**Wdr17 (WD repeat domain 17), Mus musculus**

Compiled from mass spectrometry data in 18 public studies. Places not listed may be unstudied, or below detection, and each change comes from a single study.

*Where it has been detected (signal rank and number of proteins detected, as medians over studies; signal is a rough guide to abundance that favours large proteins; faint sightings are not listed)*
J774A.1 cells	rank 110 of 430 (1 study)
J774A.1 cells (Mus musculus with Mycobacterium smegmatis)	rank 120 of 430 (1 study)
retina	rank 1900 of 4500 (5 studies, 290 to 3200)
midbrain	rank 3000 of 5100 (1 study)
striatum	rank 3600 of 6500 (2 studies, 2100 to 5000)
prefrontal cortex	rank 3600 of 6200 (1 study)
brain	rank 4700 of 9100 (2 studies, 4000 to 5400)
thalamus	rank 4700 of 8800 (1 study)
nucleus accumbens	rank 3700 of 5400 (1 study)
hippocampus	rank 4600 of 7300 (3 studies, 4600 to 4700)
cortex	rank 4400 of 6700 (1 study)
cerebral cortex	rank 5400 of 8600 (1 study)
cortical neurons	rank 5900 of 8600 (1 study)
liver	rank 6900 of 11000 (1 study)

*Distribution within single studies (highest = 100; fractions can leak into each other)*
brain 100, liver 40, kidney 29

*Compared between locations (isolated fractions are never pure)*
kidney vs brain — Mus musculus — 3.5x lower (n=2)
liver vs brain — Mus musculus — 2.5x lower (n=2)